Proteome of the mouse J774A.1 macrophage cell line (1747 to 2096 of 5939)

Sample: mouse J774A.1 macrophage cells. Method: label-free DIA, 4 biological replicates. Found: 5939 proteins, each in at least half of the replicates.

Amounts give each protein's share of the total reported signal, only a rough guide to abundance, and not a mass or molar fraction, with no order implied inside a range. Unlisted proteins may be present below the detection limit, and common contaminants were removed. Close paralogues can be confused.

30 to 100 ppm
Aarsd1 (Alanyl-tRNA editing protein Aarsd1); Abcc3 (ATP-binding cassette sub-family C member 3); Abcd1 (ATP-binding cassette sub-family D member 1); Abi2/Abi1 (Abl interactor 2); Acad8 (Isobutyryl-CoA dehydrogenase, mitochondrial); Acads (Short-chain specific acyl-CoA dehydrogenase, mitochondrial); Acbd3 (Golgi resident protein GCP60); Acot13 (Acyl-coenzyme A thioesterase 13); Acp2 (Lysosomal acid phosphatase); Adam10 (Disintegrin and metalloproteinase domain-containing protein 10); Aldh16a1 (Aldehyde dehydrogenase family 16 member A1); Aldh3a2 (Aldehyde dehydrogenase family 3 member A2); Amdhd2 (N-acetylglucosamine-6-phosphate deacetylase); Anxa11 (Annexin A11); Ap1m1 (AP-1 complex subunit mu-1); Ap2a2 (AP-2 complex subunit alpha-2); Arap1 (Arf-GAP with Rho-GAP domain, ANK repeat and PH domain-containing protein 1); Arf5 (ADP-ribosylation factor 5); Arfgap2 (ADP-ribosylation factor GTPase-activating protein 2); Arhgap1 (Rho GTPase-activating protein 1); Arhgap45 (Rho GTPase-activating protein 45); Arid1a (AT-rich interactive domain-containing protein 1A); Ash2l (Set1/Ash2 histone methyltransferase complex subunit ASH2); Atp13a1 (Endoplasmic reticulum transmembrane helix translocase); Atp5mk (ATP synthase F(0) complex subunit k, mitochondrial); Atp5pf (ATP synthase peripheral stalk subunit F6, mitochondrial).
Atp6ap1 (V-type proton ATPase subunit S1); Atp6ap2 (Renin receptor); Atp6v1d (V-type proton ATPase subunit D); Aurka (Aurora kinase A); Aurkb (Aurora kinase B); Baz2a (Bromodomain adjacent to zinc finger domain protein 2A); Bcat1 (Branched-chain-amino-acid aminotransferase, cytosolic); Bckdha (2-oxoisovalerate dehydrogenase subunit alpha, mitochondrial); Bckdk (Branched-chain alpha-ketoacid dehydrogenase kinase); Bcl2l13 (Bcl-2-like protein 13); Bin1 (Myc box-dependent-interacting protein 1); Bola1 (BolA-like protein 1); Brd2 (Bromodomain-containing protein 2); Brd4 (Bromodomain-containing protein 4); Cbr1 (Carbonyl reductase [NADPH] 1); Ccdc86 (Coiled-coil domain-containing protein 86); Cd2bp2 (CD2 antigen cytoplasmic tail-binding protein 2); Cdk11b (Cyclin-dependent kinase 11B); Cdk18 (Cyclin-dependent kinase 18); Cebpb (CCAAT/enhancer-binding protein beta); Cep55 (Centrosomal protein of 55 kDa); Cfdp1 (Craniofacial development protein 1); Chaf1a (Chromatin assembly factor 1 subunit A); Chlsn (Cholesin); Chmp1a (Charged multivesicular body protein 1a); Ciao1 (Probable cytosolic iron-sulfur protein assembly protein CIAO1).
Ckap5 (Cytoskeleton-associated protein 5); Clpb (Mitochondrial disaggregase); Clpx (ATP-dependent clpX-like chaperone, mitochondrial); Comt (Catechol O-methyltransferase); Cops6 (COP9 signalosome complex subunit 6); Cpne1 (Copine-1); Cpsf1 (Cleavage and polyadenylation specificity factor subunit 1); Cpsf3 (Cleavage and polyadenylation specificity factor subunit 3); Cpsf7 (Cleavage and polyadenylation specificity factor subunit 7); Csnk1a1 (Casein kinase I isoform alpha); Csnk2a2 (Casein kinase II subunit alpha'); Cstf2 (Cleavage stimulation factor subunit 2); Ctcf (Transcriptional repressor CTCF); Ctps1 (CTP synthase 1); Cyb5b (Cytochrome b5 type B); Cyth4 (Cytohesin-4); D8Ertd738e (Leydig cell tumor 10 kDa protein homolog); Dad1 (Dolichyl-diphosphooligosaccharide--protein glycosyltransferase subunit DAD1); Dap3 (Small ribosomal subunit protein mS29); Ddt (D-dopachrome decarboxylase); Ddx52 (Probable ATP-dependent RNA helicase DDX52); Def6 (Differentially expressed in FDCP 6); Dglucy (D-glutamate cyclase, mitochondrial); Dhrs9 (Dehydrogenase/reductase SDR family member 9); Dhx36 (ATP-dependent DNA/RNA helicase DHX36); Dis3 (Exosome complex exonuclease RRP44).
Dnm1l (Dynamin-1-like protein); Dnph1 (5-hydroxymethyl-dUMP N-hydrolase); Dpp3 (Dipeptidyl peptidase 3); Drg2 (Developmentally-regulated GTP-binding protein 2); Dusp3 (Dual specificity protein phosphatase 3); Dynll1 (Dynein light chain 1, cytoplasmic); Edc4 (Enhancer of mRNA-decapping protein 4); Eed (Polycomb protein EED); Ehbp1l1 (EH domain-binding protein 1-like protein 1); Ei24 (Etoposide-induced protein 2.4); Emc3 (ER membrane protein complex subunit 3); Epb41 (Protein 4.1); Ergic1 (Endoplasmic reticulum-Golgi intermediate compartment protein 1); Erh (Enhancer of rudimentary homolog); Erlin2 (Erlin-2); Ermp1 (Endoplasmic reticulum metallopeptidase 1); Esyt1 (Extended synaptotagmin-1); Etv6 (Transcription factor ETV6); Exosc1 (Exosome complex component CSL4); Exosc10 (Exosome complex component 10); Exosc2 (Exosome complex component RRP4); Exosc4 (Exosome complex component RRP41); Exosc5 (Exosome complex component RRP46); Fads2 (Acyl-CoA 6-desaturase); Faf2 (FAS-associated factor 2); FAM120A (Constitutive coactivator of PPAR-gamma-like protein 1).
Fmr1 (Fragile X messenger ribonucleoprotein 1); FRRS1 (Ferric-chelate reductase 1); Gaa (Lysosomal alpha-glucosidase); Gadd45gip1 (Large ribosomal subunit protein mL64); Galk2 (N-acetylgalactosamine kinase); Gapvd1 (GTPase-activating protein and VPS9 domain-containing protein 1); Gcn1 (Stalled ribosome sensor GCN1); Gigyf2 (GRB10-interacting GYF protein 2); Gmpr2 (GMP reductase 2); Gnl2 (Nucleolar GTP-binding protein 2); Gnpda1 (Glucosamine-6-phosphate deaminase 1); Golph3 (Golgi phosphoprotein 3); Gps1 (COP9 signalosome complex subunit 1); Gss (Glutathione synthetase); Gstk1 (Glutathione S-transferase kappa 1); Gtf2b (Transcription initiation factor IIB); Gtpbp1 (GTP-binding protein 1); Gyg1 (Glycogenin-1); H2bc21/H2bc26/H2bu2 (Histone H2B type 2-E); Hagh (Hydroxyacylglutathione hydrolase, mitochondrial); Hat1 (Histone acetyltransferase type B catalytic subunit); Hax1 (HCLS1-associated protein X-1); Hsd17b11 (Estradiol 17-beta-dehydrogenase 11); Hspa14 (Heat shock 70 kDa protein 14); Htra2 (Serine protease HTRA2, mitochondrial); Ide (Insulin-degrading enzyme).
Ifi30 (Gamma-interferon-inducible lysosomal thiol reductase); Ilf2 (Interleukin enhancer-binding factor 2); Incenp (Inner centromere protein); Irgm1 (Immunity-related GTPase family M protein 1); Isoc1 (Isochorismatase domain-containing protein 1); Kgd4 (Alpha-ketoglutarate dehydrogenase component 4); Kifc1 (Kinesin-like protein KIFC1); Kpna1 (Importin subunit alpha-5); Kpna3 (Importin subunit alpha-4); Krr1 (KRR1 small subunit processome component homolog); Lactb2 (Endoribonuclease LACTB2); Lamtor1 (Ragulator complex protein LAMTOR1); Larp7 (La-related protein 7); Lcp2 (Lymphocyte cytosolic protein 2); Lemd2 (LEM domain-containing protein 2); Lgals9 (Galectin-9); Lipa (Lysosomal acid lipase/cholesteryl ester hydrolase); Lmf2 (Lipase maturation factor 2); Lrrc40 (Leucine-rich repeat-containing protein 40); Lrrc47 (Leucine-rich repeat-containing protein 47); LRWD1 (Leucine-rich repeat and WD repeat-containing protein 1); Lsm14a (Protein LSM14 homolog A); Lsm7 (U6 snRNA-associated Sm-like protein LSm7); Lta4h (Leukotriene A-4 hydrolase); Lypla1 (Acyl-protein thioesterase 1); Macf1 (Microtubule-actin cross-linking factor 1, isoforms 1/2/3/4).
Man2a1 (Alpha-mannosidase 2); Man2b2 (Epididymis-specific alpha-mannosidase); Manba (Beta-mannosidase); Map7d1 (MAP7 domain-containing protein 1); Mapk3 (Mitogen-activated protein kinase 3); Mat2b (Methionine adenosyltransferase 2 subunit beta); Mavs (Mitochondrial antiviral-signaling protein); Max (Protein max); Mbd3 (Methyl-CpG-binding domain protein 3); Mcts1 (Malignant T-cell-amplified sequence 1); Memo1 (Protein MEMO1); Mia2 (Melanoma inhibitory activity protein 2); Mmgt1 (ER membrane protein complex subunit 5); Mndal (Myeloid cell nuclear differentiation antigen-like protein); Mpc1 (Mitochondrial pyruvate carrier 1); Mphosph10 (U3 small nucleolar ribonucleoprotein protein MPP10); Mrpl14 (Large ribosomal subunit protein uL14m); Mrpl18 (Large ribosomal subunit protein uL18m); Mrpl2 (Large ribosomal subunit protein uL2m); Mrpl30 (Large ribosomal subunit protein uL30m); Mrpl40 (Large ribosomal subunit protein mL40); Mrpl45 (Large ribosomal subunit protein mL45); Mrpl46 (Large ribosomal subunit protein mL46); Mrpl47 (Large ribosomal subunit protein uL29m); Mrps21 (Small ribosomal subunit protein bS21m); Mrps26 (Small ribosomal subunit protein mS26).
Mrps33 (Small ribosomal subunit protein mS33); Mrps7 (Small ribosomal subunit protein uS7m); Mrps9 (Small ribosomal subunit protein uS9m); Msto1 (Protein misato homolog 1); Mta1 (Metastasis-associated protein MTA1); Myadm (Myeloid-associated differentiation marker); Mylk (Myosin light chain kinase, smooth muscle); Myo1g (Unconventional myosin-Ig); Myof (Myoferlin); Nagpa (N-acetylglucosamine-1-phosphodiester alpha-N-acetylglucosaminidase); Napsa (Napsin-A); Ncbp2 (Nuclear cap-binding protein subunit 2); Ndc1 (Nucleoporin NDC1); Ndufa12 (NADH dehydrogenase [ubiquinone] 1 alpha subcomplex subunit 12); Ndufb3 (NADH dehydrogenase [ubiquinone] 1 beta subcomplex subunit 3); Ndufb9 (NADH dehydrogenase [ubiquinone] 1 beta subcomplex subunit 9); Necap2 (Adaptin ear-binding coat-associated protein 2); Nfu1 (NFU1 iron-sulfur cluster scaffold homolog, mitochondrial); Nif3l1 (NIF3-like protein 1); Nit2 (Omega-amidase NIT2); Nme4 (Nucleoside diphosphate kinase, mitochondrial); Nnt (NAD(P) transhydrogenase, mitochondrial); Nob1 (RNA-binding protein NOB1); Nol10 (Nucleolar protein 10); Nol11 (Nucleolar protein 11); Nol6 (Nucleolar protein 6).
Nol7 (U3 small nucleolar RNA-associated protein NOL7); Npc1 (NPC intracellular cholesterol transporter 1); Npepps (Puromycin-sensitive aminopeptidase); Nras (GTPase NRas); Nrp2 (Neuropilin-2); Nt5c (5'(3')-deoxyribonucleotidase, cytosolic type); Nt5c2 (Cytosolic purine 5'-nucleotidase); Nucb1 (Nucleobindin-1); Nucb2 (Nucleobindin-2); Nudt5 (ADP-sugar pyrophosphatase); Nufip2 (FMR1-interacting protein NUFIP2); Nup133 (Nuclear pore complex protein Nup133); Nup43 (Nucleoporin Nup43); Nvl (Nuclear valosin-containing protein-like); Ogt (UDP-N-acetylglucosamine--peptide N-acetylglucosaminyltransferase 110 kDa subunit); Os9 (Protein OS-9); Otud4 (OTU domain-containing protein 4); Paf1 (RNA polymerase II-associated factor 1 homolog); Pak1ip1 (p21-activated protein kinase-interacting protein 1); Pbrm1 (Protein polybromo-1); Pbxip1 (Pre-B-cell leukemia transcription factor-interacting protein 1); Pclaf (PCNA-associated factor); Pdcd5 (Programmed cell death protein 5); Pdhx (Pyruvate dehydrogenase protein X component, mitochondrial); Pdlim5 (PDZ and LIM domain protein 5); Pfdn6 (Prefoldin subunit 6).
Phrf1 (PHD and RING finger domain-containing protein 1); Pik3ap1 (Phosphoinositide 3-kinase adapter protein 1); Pitrm1 (Presequence protease, mitochondrial); Plbd2 (Putative phospholipase B-like 2); Plekha2 (Pleckstrin homology domain-containing family A member 2); Pmvk (Phosphomevalonate kinase); Pola2 (DNA polymerase alpha subunit B); Poldip2 (Polymerase delta-interacting protein 2); Ppig (Peptidyl-prolyl cis-trans isomerase G); Ppih (Peptidyl-prolyl cis-trans isomerase H); Ppp3ca (Protein phosphatase 3 catalytic subunit alpha); Ppp4r2 (Serine/threonine-protein phosphatase 4 regulatory subunit 2); Ppp6r1 (Serine/threonine-protein phosphatase 6 regulatory subunit 1); Prex1 (Phosphatidylinositol 3,4,5-trisphosphate-dependent Rac exchanger 1 protein); Prim2 (DNA primase large subunit); Prkcd (Protein kinase C delta type); Prune2 (Protein prune homolog 2); Pstpip1 (Proline-serine-threonine phosphatase-interacting protein 1); Ptrh2 (Peptidyl-tRNA hydrolase 2, mitochondrial); Pwp1 (Periodic tryptophan protein 1 homolog); Pygb (Glycogen phosphorylase, brain form); Rab3gap2 (Rab3 GTPase-activating protein non-catalytic subunit); Rabac1 (Prenylated Rab acceptor protein 1); Racgap1 (Rac GTPase-activating protein 1); Rad23b (UV excision repair protein RAD23 homolog B); Rad50 (DNA repair protein RAD50).
Rbm15 (RNA-binding protein 15); Rbm22 (Pre-mRNA-splicing factor RBM22); Rbm7 (RNA-binding protein 7); Rbms3/Rbms1 (RNA-binding motif, single-stranded-interacting protein 3); Rexo2 (Oligoribonuclease, mitochondrial); Rnf213 (E3 ubiquitin-protein ligase RNF213); Romo1 (Reactive oxygen species modulator 1); Rp2 (Protein XRP2); Rragb/Rraga (Ras-related GTP-binding protein B); Rrp1 (Ribosomal RNA processing protein 1 homolog A); Rrp15 (RRP15-like protein); Rtn4 (Reticulon-4); Sar1b (Small COPII coat GTPase SAR1B); Sbds (Ribosome maturation protein SBDS); Scarb1 (Scavenger receptor class B member 1); Scd2/Scd1 (Stearoyl-CoA desaturase 2); Scfd1 (Sec1 family domain-containing protein 1); Scrib (Protein scribble homolog); Sec31a (Protein transport protein Sec31A); Sec63 (Translocation protein SEC63 homolog); Selenof (Selenoprotein F); Senp3 (Sentrin-specific protease 3); Serf2 (Small EDRK-rich factor 2); Sh3bp1 (SH3 domain-binding protein 1); Sh3glb1 (Endophilin-B1); Shtn1 (Shootin-1).
Skap2 (Src kinase-associated phosphoprotein 2); Slc25a12 (Electrogenic aspartate/glutamate antiporter SLC25A12, mitochondrial); Slc6a6 (Sodium- and chloride-dependent taurine transporter); Sltm (SAFB-like transcription modulator); Slx9 (Ribosome biogenesis protein SLX9 homolog); Smn1 (Survival motor neuron protein); Snap23 (Synaptosomal-associated protein 23); Snx27 (Sorting nexin-27); Snx9 (Sorting nexin-9); Sord (Sorbitol dehydrogenase); Sp100 (Nuclear autoantigen Sp-100); Sptlc1 (Serine palmitoyltransferase 1); Srgap2 (SLIT-ROBO Rho GTPase-activating protein 2); Srp14 (Signal recognition particle 14 kDa protein); Srp68 (Signal recognition particle subunit SRP68); Srp9 (Signal recognition particle 9 kDa protein); Sting1 (Stimulator of interferon genes protein); Stk3 (Serine/threonine-protein kinase 3); Stk4 (Serine/threonine-protein kinase 4); Stt3b (Dolichyl-diphosphooligosaccharide--protein glycosyltransferase subunit STT3B); Stx12 (Syntaxin-12); Supt4h1a/Supt4h1b (Transcription elongation factor SPT4-A); Supt6h (Transcription elongation factor SPT6); Sympk (Symplekin); Sypl1 (Synaptophysin-like protein 1); Taco1 (Translational activator of cytochrome c oxidase 1).
Tbc1d15 (TBC1 domain family member 15); Tdrkh (Tudor and KH domain-containing protein); Tex264 (Testis-expressed protein 264 homolog); Thoc2 (THO complex subunit 2); Thoc5 (THO complex subunit 5 homolog); Thumpd1 (THUMP domain-containing protein 1); Timm23 (Mitochondrial import inner membrane translocase subunit Tim23); Tlr2 (Toll-like receptor 2); Tmed4 (Transmembrane emp24 domain-containing protein 4); Tmem11 (Transmembrane protein 11, mitochondrial); Tmem14c (Transmembrane protein 14C); Tmx2 (Thioredoxin-related transmembrane protein 2); Top2b (DNA topoisomerase 2-beta); Tpd52l2 (Tumor protein D54); Trappc3 (Trafficking protein particle complex subunit 3); Trip12 (E3 ubiquitin-protein ligase TRIP12); Trmt2a (tRNA (uracil-5-)-methyltransferase homolog A); Ttc1 (Tetratricopeptide repeat protein 1); Ttll12 (Tubulin--tyrosine ligase-like protein 12); Tubg1 (Tubulin gamma-1 chain); Ubqln2 (Ubiquilin-2); Ufl1 (E3 UFM1-protein ligase 1); Utp11 (Probable U3 small nucleolar RNA-associated protein 11); Utp14a (U3 small nucleolar RNA-associated protein 14 homolog A); Utp4 (U3 small nucleolar RNA-associated protein 4 homolog); Vac14 (Protein VAC14 homolog).
Vamp7 (Vesicle-associated membrane protein 7); Vbp1 (Prefoldin subunit 3); Vrk2 (Serine/threonine-protein kinase VRK2); Vti1b (Vesicle transport through interaction with t-SNAREs homolog 1B); Wdr5 (WD repeat-containing protein 5); Wdr82 (WD repeat-containing protein 82); Wls (Protein wntless homolog); Wnk1 (Serine/threonine-protein kinase WNK1); Ykt6 (Synaptobrevin homolog YKT6); Yy1 (Transcriptional repressor protein YY1); Zmpste24 (CAAX prenyl protease 1 homolog); Zpr1 (Zinc finger protein ZPR1).